## E3 ubiquitin-protein ligase bre-1 (rfp-1), Caenorhabditis elegans

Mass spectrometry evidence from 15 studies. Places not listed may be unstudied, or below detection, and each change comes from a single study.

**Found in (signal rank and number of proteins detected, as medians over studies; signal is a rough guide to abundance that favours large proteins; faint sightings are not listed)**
young adult	#1600 of 5200 (2 studies, 1400 to 1800)
whole animal	#2000 of 5000 (3 studies, 1600 to 2300)
whole body	#2200 of 5200 (4 studies, 1600 to 2600)
larva	#1900 of 3300 (1 study)
whole organism	#2400 of 4800 (4 studies, 2300 to 2600)
L4 larva	#2800 of 6000 (1 study)
dauer larva	#2200 of 3100 (1 study)

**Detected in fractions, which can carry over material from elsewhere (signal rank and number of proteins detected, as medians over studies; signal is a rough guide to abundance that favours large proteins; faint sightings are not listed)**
whole-animal lysate, insoluble fraction	#790 of 2700 (1 study)

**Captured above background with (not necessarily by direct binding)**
antiserum co-immunoprecipitations from lysate of mixed-stage Caenorhabditis elegans worms | Sip1 pull-down vs pre-immune serum control, at 37 °C | 3.7-fold (n=3)
antiserum co-immunoprecipitations from lysate of mixed-stage Caenorhabditis elegans worms | Hsp16.2 pull-down vs pre-immune serum control, at 37 °C | 4-fold (n=3)